Cationic metabolites in human intrahepatic cholangiocarcinoma compared with adjacent non-tumor liver

Intrahepatic cholangiocarcinoma is a malignancy of the biliary epithelium within the liver and has a poorer prognosis than hepatocellular carcinoma. Tumor tissue and surrounding non-tumor liver from resected patients were compared for polar cationic metabolites measured by capillary electrophoresis time-of-flight mass spectrometry.

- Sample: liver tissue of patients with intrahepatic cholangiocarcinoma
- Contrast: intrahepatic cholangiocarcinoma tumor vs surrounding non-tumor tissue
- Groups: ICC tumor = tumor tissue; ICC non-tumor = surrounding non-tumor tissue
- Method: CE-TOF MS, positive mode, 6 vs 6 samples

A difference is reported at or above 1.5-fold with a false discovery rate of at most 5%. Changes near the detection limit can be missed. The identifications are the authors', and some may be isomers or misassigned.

Of 225 compounds compared, 6 were higher and 2 lower in “ICC tumor” than in “ICC non-tumor”.

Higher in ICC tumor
compound	factor	consistent replicates
Arginine	19×	6/6
Taurine	5.8×	6/6
Hypotaurine	2.9×	6/6
Neuraminic acid or Miserotoxin	2.8×	6/6
5-Hydroxylysine	2.7×	6/6
ADMA	2.3×	6/6

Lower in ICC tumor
molecule	factor	consistent replicates
Guanidinosuccinic acid	5.9×	5/5
Pyridoxamine 5'-phosphate	5.5×	6/6

Arginine shows the largest rise in tumor tissue, alongside taurine, hypotaurine, 5-hydroxylysine and ADMA. Guanidinosuccinic acid and pyridoxamine 5'-phosphate are lower in the tumor. Because the comparison tissue is hepatocyte-rich liver and the tumor is biliary and stroma-rich, part of the difference reflects cell composition rather than malignant metabolism alone.